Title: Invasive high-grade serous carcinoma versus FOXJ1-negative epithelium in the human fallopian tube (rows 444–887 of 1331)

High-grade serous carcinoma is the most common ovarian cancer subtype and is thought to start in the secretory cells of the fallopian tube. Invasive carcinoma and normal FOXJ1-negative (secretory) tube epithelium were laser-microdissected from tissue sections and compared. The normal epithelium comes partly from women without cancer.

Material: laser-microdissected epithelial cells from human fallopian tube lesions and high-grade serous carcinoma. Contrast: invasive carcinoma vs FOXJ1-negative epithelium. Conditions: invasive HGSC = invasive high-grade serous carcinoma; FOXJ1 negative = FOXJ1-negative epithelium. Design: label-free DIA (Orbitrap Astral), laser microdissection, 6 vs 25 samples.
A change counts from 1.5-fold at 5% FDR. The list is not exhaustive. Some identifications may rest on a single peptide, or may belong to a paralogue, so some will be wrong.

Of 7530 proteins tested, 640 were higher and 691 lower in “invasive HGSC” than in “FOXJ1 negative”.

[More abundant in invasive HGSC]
NOP56: 1.9×, 6/6 agree; RIF1: 1.9×, 6/6 agree; ADAR: 1.9×, 6/6 agree; ALDH1B1: 1.9×, 5/6 agree; POP4: 1.9×, 6/6 agree; IRGQ: 1.9×, 6/6 agree; CDH3: 1.9×, 5/6 agree; MTARC1: 1.9×, 6/6 agree; PYCR1: 1.9×, 5/5 agree; CRIPT: 1.9×, 6/6 agree; NIPSNAP1: 1.9×, 6/6 agree; DDX27: 1.9×, 6/6 agree; AKAP8L: 1.9×, 6/6 agree; NOP9: 1.9×, 6/6 agree; MED13: 1.9×, 6/6 agree; RIDA: 1.9×, 5/6 agree; UMPS: 1.9×, 6/6 agree; NAT10: 1.9×, 6/6 agree; NDUFAF7: 1.9×, 6/6 agree; ALDH18A1: 1.9×, 6/6 agree; TGIF2: 1.9×, 6/6 agree; TOMM40: 1.9×, 6/6 agree.
NADK2: 1.9×, 6/6 agree; TRIT1: 1.9×, 5/6 agree; NKRF: 1.9×, 6/6 agree; LDHB: 1.9×, 6/6 agree; NUSAP1: 1.9×, 4/4 agree; URB1: 1.9×, 6/6 agree; TRMT1: 1.9×, 6/6 agree; NIFK: 1.9×, 6/6 agree; MED26: 1.9×, 6/6 agree; UTP23: 1.9×, 6/6 agree; RPP25: 1.9×, 6/6 agree; DNAH7: 1.9×, 3/3 agree; WDR46: 1.9×, 6/6 agree; MPHOSPH10: 1.9×, 6/6 agree; CCDC6: 1.9×, 6/6 agree; TOP1: 1.8×, 6/6 agree; TFB2M: 1.8×, 6/6 agree; PAK1IP1: 1.8×, 6/6 agree; SUMF1: 1.8×, 5/6 agree; SUPT4H1: 1.8×, 6/6 agree; CHKA: 1.8×, 4/5 agree; CNPY3: 1.8×, 5/6 agree.
SPRYD4: 1.8×, 5/6 agree; FBL: 1.8×, 6/6 agree; MUTYH: 1.8×, 6/6 agree; POLR1E: 1.8×, 5/6 agree; ADCK5: 1.8×, 6/6 agree; SMARCA1: 1.8×, 6/6 agree; FAM32A: 1.8×, 6/6 agree; B2M: 1.8×, 5/6 agree; NOLC1: 1.8×, 6/6 agree; REXO4: 1.8×, 6/6 agree; SRM: 1.8×, 5/6 agree; POLR1G: 1.8×, 5/6 agree; SLX9: 1.8×, 6/6 agree; PPA1: 1.8×, 5/6 agree; NSFL1C: 1.8×, 5/6 agree; CBX8: 1.8×, 6/6 agree; CNN1: 1.8×, 6/6 agree; SLIRP: 1.8×, 6/6 agree; POP1: 1.8×, 6/6 agree; PPM1G: 1.8×, 6/6 agree; LRPAP1: 1.8×, 6/6 agree; AGRN: 1.8×, 6/6 agree.
TPRN: 1.8×, 5/5 agree; IRF2BPL: 1.8×, 6/6 agree; DDX51: 1.8×, 6/6 agree; APOE: 1.8×, 6/6 agree; NOL8: 1.8×, 6/6 agree; CCDC71L: 1.8×, 5/6 agree; TOMM20: 1.8×, 6/6 agree; SSBP3: 1.8×, 6/6 agree; PWP2: 1.8×, 6/6 agree; ACOT8: 1.8×, 6/6 agree; SUPT5H: 1.8×, 6/6 agree; TOE1: 1.8×, 6/6 agree; SNU13: 1.8×, 6/6 agree; RCL1: 1.8×, 5/6 agree; TFAM: 1.8×, 6/6 agree; NOVA1: 1.8×, 4/4 agree; UTP18: 1.8×, 5/6 agree; CCDC59: 1.8×, 6/6 agree; DDX56: 1.8×, 6/6 agree; CENPA: 1.8×, 6/6 agree; TNS1: 1.8×, 5/6 agree; PARP1: 1.8×, 6/6 agree.
DPH1: 1.8×, 6/6 agree; PLOD3: 1.8×, 5/6 agree; CYRIB: 1.8×, 5/6 agree; MAGED2: 1.8×, 6/6 agree; POP5: 1.8×, 5/5 agree; MED8: 1.8×, 6/6 agree; HSPBAP1: 1.8×, 6/6 agree; ATF7IP: 1.8×, 6/6 agree; SSRP1: 1.8×, 6/6 agree; CCDC71: 1.8×, 6/6 agree; INTS13: 1.8×, 6/6 agree; LETM1: 1.8×, 6/6 agree; OSGEPL1: 1.8×, 5/6 agree; NUDT1: 1.8×, 5/5 agree; GGT7: 1.8×, 6/6 agree; RPRD1B: 1.8×, 6/6 agree; CLNS1A: 1.8×, 5/6 agree; MPLKIP: 1.8×, 5/5 agree; PTPN2: 1.8×, 6/6 agree; RBM12B: 1.8×, 6/6 agree; TBL3: 1.8×, 6/6 agree; LRATD2: 1.8×, 6/6 agree.
RBM19: 1.8×, 6/6 agree; POLG2: 1.8×, 6/6 agree; GIPC1: 1.7×, 6/6 agree; BRD4: 1.7×, 6/6 agree; NOL6: 1.7×, 5/6 agree; PITRM1: 1.7×, 5/6 agree; CNNM4: 1.7×, 6/6 agree; SRSF2: 1.7×, 6/6 agree; PEPD: 1.7×, 6/6 agree; USP39: 1.7×, 6/6 agree; FKBP1B: 1.7×, 6/6 agree; NES: 1.7×, 6/6 agree; TRIR: 1.7×, 6/6 agree; ELOVL1: 1.7×, 5/6 agree; RBM27: 1.7×, 6/6 agree; MOCS1: 1.7×, 4/4 agree; PPAN: 1.7×, 6/6 agree; RHEB: 1.7×, 6/6 agree; RFC4: 1.7×, 6/6 agree; FUS: 1.7×, 6/6 agree; PFKM: 1.7×, 5/6 agree; WIZ: 1.7×, 6/6 agree.
ZXDC: 1.7×, 5/5 agree; CCNL1: 1.7×, 5/6 agree; CHRAC1: 1.7×, 6/6 agree; FNBP4: 1.7×, 6/6 agree; RPP38: 1.7×, 6/6 agree; TIMMDC1: 1.7×, 5/6 agree; HEBP1: 1.7×, 5/6 agree; CHEK2: 1.7×, 5/6 agree; MEMO1: 1.7×, 5/6 agree; TP53I3: 1.7×, 5/6 agree; EHMT2: 1.7×, 6/6 agree; GPATCH8: 1.7×, 6/6 agree; PYCR3: 1.7×, 6/6 agree; KDM2A: 1.7×, 6/6 agree; PPIG: 1.7×, 6/6 agree; CDK11B: 1.7×, 6/6 agree; TATDN1: 1.7×, 6/6 agree; ETFRF1: 1.7×, 5/5 agree; SFXN4: 1.7×, 6/6 agree; RCC1: 1.7×, 6/6 agree; REXO2: 1.7×, 5/6 agree; PGM1: 1.7×, 5/6 agree.
ATIC: 1.7×, 6/6 agree; FAM210A: 1.7×, 6/6 agree; PDCD5: 1.7×, 6/6 agree; ALDH7A1: 1.7×, 6/6 agree; TIMM50: 1.7×, 6/6 agree; UBE2L6: 1.7×, 6/6 agree; IMP4: 1.7×, 6/6 agree; RPS19BP1: 1.7×, 5/6 agree; DNAJC11: 1.7×, 5/6 agree; DDX18: 1.7×, 6/6 agree; PPIH: 1.7×, 6/6 agree; DERL1: 1.7×, 6/6 agree; FBLIM1: 1.7×, 5/6 agree; CFAP52: 1.7×, 6/6 agree; ZKSCAN8: 1.7×, 5/6 agree; SLC25A13: 1.7×, 5/6 agree; FKBP4: 1.7×, 6/6 agree; HSPD1: 1.7×, 6/6 agree; STON1: 1.7×, 5/6 agree; ZNF512B: 1.7×, 5/6 agree; NUP210: 1.7×, 5/6 agree; EMG1: 1.7×, 5/6 agree.
CENPB: 1.7×, 6/6 agree; CDV3: 1.7×, 6/6 agree; NDRG3: 1.7×, 6/6 agree; LRPPRC: 1.7×, 6/6 agree; CHD4: 1.7×, 6/6 agree; GPI: 1.7×, 6/6 agree; TOMM6: 1.7×, 5/6 agree; BMS1: 1.7×, 5/6 agree; MEF2D: 1.7×, 6/6 agree; CLK2: 1.7×, 6/6 agree; NAXE: 1.7×, 6/6 agree; SAMD1: 1.7×, 5/6 agree; MORC2: 1.7×, 6/6 agree; PPP1R14B: 1.7×, 5/6 agree; CAP2: 1.7×, 6/6 agree; AKAP8: 1.7×, 6/6 agree; FYTTD1: 1.7×, 6/6 agree; SSBP1: 1.7×, 5/6 agree; SGPL1: 1.7×, 6/6 agree; NOC4L: 1.7×, 5/6 agree; UTP11: 1.7×, 5/6 agree; RNF2: 1.7×, 6/6 agree.
ANKRD27: 1.7×, 5/6 agree; TRIM33: 1.7×, 5/6 agree; CYBRD1: 1.7×, 6/6 agree; BCCIP: 1.7×, 6/6 agree; TUBB6: 1.6×, 5/6 agree; PSMF1: 1.6×, 6/6 agree; MTIF2: 1.6×, 5/6 agree; WDR75: 1.6×, 6/6 agree; DTD1: 1.6×, 6/6 agree; TAF1: 1.6×, 5/5 agree; FLNA: 1.6×, 5/6 agree; USF2: 1.6×, 6/6 agree; VARS2: 1.6×, 6/6 agree; EPB41: 1.6×, 6/6 agree; SPNS1: 1.6×, 6/6 agree; CHERP: 1.6×, 6/6 agree; UNG: 1.6×, 6/6 agree; GGTLC1: 1.6×, 6/6 agree; RFC5: 1.6×, 6/6 agree; UBE2E2: 1.6×, 6/6 agree; DHPS: 1.6×, 5/6 agree; LRWD1: 1.6×, 6/6 agree.
LUC7L3: 1.6×, 6/6 agree; RNASEH1: 1.6×, 6/6 agree.

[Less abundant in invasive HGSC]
PRPS1: 2.1×, 6/6 agree; MAP9: 2.1×, 2/2 agree; LMNA: 2.1×, 6/6 agree; OSBPL3: 2.1×, 6/6 agree; CTSH: 2.1×, 6/6 agree; UBXN6: 2.1×, 6/6 agree; CBR4: 2.1×, 5/6 agree; COL18A1: 2.1×, 5/6 agree; NT5DC1: 2.1×, 6/6 agree; CAT: 2.1×, 5/6 agree; ESR1: 2.1×, 5/6 agree; TTC21B: 2.1×, 6/6 agree; SUN2: 2.1×, 6/6 agree.
LTV1: 2.1×, 6/6 agree; ITPRIP: 2.1×, 5/5 agree; PRPS2: 2.1×, 6/6 agree; COPS7A: 2.1×, 6/6 agree; IFT57: 2.1×, 4/4 agree; LMF2: 2.1×, 6/6 agree; GANC: 2.1×, 3/3 agree; PPP1R14C: 2.1×, 5/5 agree; FLOT1: 2.1×, 6/6 agree; TMC4: 2.1×, 5/6 agree; BRD10: 2.1×, 6/6 agree; DCAKD: 2.1×, 5/6 agree; LIPA: 2.1×, 6/6 agree.
TUBGCP6: 2.1×, 6/6 agree; TTYH1: 2.1×, 2/2 agree; PARP4: 2.1×, 5/6 agree; ASRGL1: 2.1×, 5/6 agree; CAPNS1: 2.1×, 6/6 agree; TMEM67: 2.1×, 6/6 agree; ICA1: 2.1×, 4/4 agree; IGHV1-2: 2.1×, 6/6 agree; HNMT: 2.1×, 6/6 agree; TRIM22: 2×, 5/6 agree; ANK1: 2×, 6/6 agree; PCM1: 2×, 6/6 agree; PLEKHA6: 2×, 6/6 agree.
CETN2: 2×, 5/5 agree; TTR: 2×, 5/6 agree; S100A11: 2×, 6/6 agree; STIM2: 2×, 4/4 agree; ALOX5AP: 2×, 5/5 agree; GPX4: 2×, 6/6 agree; BBS7: 2×, 6/6 agree; PTGFRN: 2×, 6/6 agree; PLA2G4A: 2×, 6/6 agree; SGSM1: 2×, 2/2 agree; BBS1: 2×, 5/6 agree; PLIN3: 2×, 6/6 agree; RILPL1: 2×, 6/6 agree.
ACYP1: 2×, 6/6 agree; YWHAH: 2×, 5/6 agree; COX7C: 2×, 5/6 agree; TST: 2×, 5/6 agree; CD81: 2×, 5/6 agree; TRIM32: 2×, 6/6 agree; GLT8D1: 2×, 5/6 agree; STUB1: 2×, 5/6 agree; GRAMD2B: 2×, 6/6 agree; COL4A1: 2×, 5/6 agree; MYO1G: 2×, 3/3 agree; CCDC88C: 2×, 6/6 agree; BBS9: 2×, 4/4 agree.
ACADVL: 2×, 5/6 agree; TMT1A: 2×, 5/6 agree; SKIC3: 2×, 6/6 agree; GNA11: 2×, 6/6 agree; ALG11: 2×, 6/6 agree; MYO5C: 2×, 6/6 agree; PPP2R2D: 2×, 5/6 agree; LZTFL1: 2×, 6/6 agree; SCRN2: 1.9×, 5/6 agree; SMYD2: 1.9×, 3/3 agree; CHMP6: 1.9×, 6/6 agree; ST13: 1.9×, 6/6 agree; DNAAF5: 1.9×, 6/6 agree.
FBXL4: 1.9×, 5/5 agree; ECI2: 1.9×, 5/6 agree; LMF1: 1.9×, 4/4 agree; FHL1: 1.9×, 6/6 agree; SH3GLB2: 1.9×, 5/6 agree; TMEM205: 1.9×, 5/6 agree; MECP2: 1.9×, 6/6 agree; EML2: 1.9×, 5/6 agree; CYB5A: 1.9×, 5/6 agree; MNDA: 1.9×, 4/4 agree; AP3B1: 1.9×, 6/6 agree; ARSD: 1.9×, 5/5 agree; FAH: 1.9×, 6/6 agree.
STX12: 1.9×, 6/6 agree; DCLK1: 1.9×, 5/5 agree; FBXO21: 1.9×, 5/6 agree; CHIA: 1.9×, 4/4 agree; TMX4: 1.9×, 5/6 agree; PRPSAP2: 1.9×, 6/6 agree; RNH1: 1.9×, 6/6 agree; WDR91: 1.9×, 6/6 agree; TRPM4: 1.9×, 5/6 agree; FMO2: 1.9×, 5/5 agree; AP3S1: 1.9×, 5/5 agree; GALNT3: 1.9×, 5/6 agree; RUFY3: 1.9×, 4/4 agree.
BNIP1: 1.9×, 6/6 agree; GAMT: 1.9×, 4/4 agree; FAM169A: 1.9×, 6/6 agree; SLC1A4: 1.9×, 5/5 agree; ARHGEF37: 1.9×, 5/5 agree; FYN: 1.9×, 3/3 agree; PYROXD2: 1.9×, 5/6 agree; HSPB1: 1.9×, 5/6 agree; XPNPEP3: 1.9×, 5/6 agree; FAM120B: 1.9×, 6/6 agree; GALC: 1.9×, 6/6 agree; SYNE2: 1.9×, 5/6 agree; SKIC2: 1.8×, 6/6 agree.
SHFL: 1.8×, 5/6 agree; ITGB4: 1.8×, 6/6 agree; EPHX1: 1.8×, 5/6 agree; SDF2L1: 1.8×, 6/6 agree; TRIOBP: 1.8×, 6/6 agree; RCBTB2: 1.8×, 4/4 agree; ECHDC1: 1.8×, 6/6 agree; CEP170B: 1.8×, 6/6 agree; CYP27A1: 1.8×, 5/6 agree; LGALS3: 1.8×, 5/6 agree; GBE1: 1.8×, 6/6 agree; RP2: 1.8×, 5/6 agree; COASY: 1.8×, 6/6 agree.
TK2: 1.8×, 6/6 agree; MAST4: 1.8×, 3/3 agree; NFATC2: 1.8×, 6/6 agree; TTC38: 1.8×, 5/6 agree; TCTN2: 1.8×, 6/6 agree; CAB39L: 1.8×, 5/5 agree; SELENBP1: 1.8×, 5/6 agree; HSD17B8: 1.8×, 5/6 agree; COL7A1: 1.8×, 4/4 agree; COX7A2: 1.8×, 5/6 agree; TRIM21: 1.8×, 5/6 agree; ALDH9A1: 1.8×, 6/6 agree; WDR19: 1.8×, 6/6 agree.
CERT1: 1.8×, 5/6 agree; UFL1: 1.8×, 6/6 agree; AP3M1: 1.8×, 6/6 agree; FCSK: 1.8×, 5/6 agree; JUP: 1.8×, 5/6 agree; PACSIN2: 1.8×, 5/6 agree; ATP2B1: 1.8×, 6/6 agree; SGSM3: 1.8×, 4/4 agree; PDLIM1: 1.8×, 5/6 agree; CHID1: 1.8×, 6/6 agree; ATL1: 1.8×, 5/5 agree; DYNC2H1: 1.8×, 6/6 agree; SEPTIN10: 1.8×, 6/6 agree.
ABCA8: 1.8×, 5/5 agree; MSI2: 1.8×, 6/6 agree; OSTF1: 1.8×, 6/6 agree; SYNE1: 1.8×, 6/6 agree; RITA1: 1.8×, 3/3 agree; LMAN1: 1.8×, 5/6 agree; PLSCR4: 1.8×, 5/5 agree; PITPNA: 1.8×, 6/6 agree; CHKB: 1.8×, 6/6 agree; DHRSX: 1.8×, 4/4 agree; CTSD: 1.8×, 6/6 agree; CACHD1: 1.8×, 6/6 agree; NCALD: 1.8×, 6/6 agree.
CARMIL2: 1.8×, 6/6 agree; EZR: 1.8×, 6/6 agree; ASMTL: 1.8×, 5/6 agree; CLN5: 1.8×, 6/6 agree; MTARC2: 1.8×, 6/6 agree; STBD1: 1.8×, 5/5 agree; CXADR: 1.8×, 5/6 agree; NT5C: 1.8×, 6/6 agree; MPP1: 1.8×, 5/5 agree; AP3M2: 1.8×, 5/5 agree; MISP3: 1.8×, 4/4 agree; MTMR12: 1.8×, 6/6 agree; TBC1D8: 1.8×, 6/6 agree.
BET1L: 1.8×, 6/6 agree; ALG5: 1.8×, 5/6 agree; PLEKHA5: 1.8×, 5/6 agree; CTH: 1.8×, 4/5 agree; CES1: 1.8×, 4/4 agree; CDK5RAP3: 1.8×, 6/6 agree; LSP1: 1.8×, 4/5 agree; STIM1: 1.8×, 5/5 agree; LRRFIP1: 1.8×, 6/6 agree; NUDC: 1.8×, 6/6 agree; SNX18: 1.8×, 5/6 agree; IRF6: 1.8×, 6/6 agree; PCYT2: 1.8×, 6/6 agree.
AASS: 1.8×, 6/6 agree; SNX7: 1.8×, 5/5 agree; TMED7: 1.8×, 6/6 agree; DENND4C: 1.8×, 6/6 agree; SCIN: 1.8×, 5/5 agree; TMEM245: 1.8×, 6/6 agree; CEP43: 1.8×, 6/6 agree; HMGCL: 1.8×, 5/6 agree; PRKCA: 1.8×, 5/5 agree; B3GAT3: 1.7×, 5/6 agree; ACSL1: 1.7×, 5/6 agree; TAPT1: 1.7×, 6/6 agree; CFAP97: 1.7×, 4/4 agree.
PPL: 1.7×, 5/6 agree; DOK7: 1.7×, 5/6 agree; EMD: 1.7×, 5/6 agree; UPRT: 1.7×, 4/4 agree; UCK1: 1.7×, 5/5 agree; PLCB2: 1.7×, 5/5 agree; GGT5: 1.7×, 5/5 agree; MTM1: 1.7×, 5/6 agree; VPS37C: 1.7×, 5/6 agree; GGA1: 1.7×, 6/6 agree; XPC: 1.7×, 6/6 agree; AUH: 1.7×, 5/6 agree; FBXO38: 1.7×, 5/6 agree.
SLC9A1: 1.7×, 4/4 agree.